**Os01g0910900 protein (Os01g0910900), Oryza sativa**

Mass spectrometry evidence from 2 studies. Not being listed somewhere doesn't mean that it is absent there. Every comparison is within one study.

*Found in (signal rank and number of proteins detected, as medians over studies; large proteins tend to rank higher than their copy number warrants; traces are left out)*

shoot — rank 1800 of 4300 (1 study)
seed — rank 3300 of 6000 (1 study)
leaf — rank 4700 of 7800 (1 study)